# Exocyst complex component Sec8 (EXOC4), Equus caballus [ENSECAP00000022961]

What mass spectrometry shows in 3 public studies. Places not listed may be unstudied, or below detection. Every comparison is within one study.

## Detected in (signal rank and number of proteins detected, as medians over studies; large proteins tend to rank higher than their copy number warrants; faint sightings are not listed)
right atrium: rank 1900 of 4800 (1 study)
right ventricle: rank 2000 of 4600 (1 study)
left atrium: rank 2000 of 4500 (1 study)
endometrium: rank 1400 of 2000 (1 study)
left ventricle: rank 2100 of 4500 (1 study)
deep digital flexor tendon: rank 2500 of 3900 (1 study)
common digital extensor tendon: rank 2500 of 3800 (1 study)
superficial digital flexor tendon: rank 2800 of 4600 (1 study)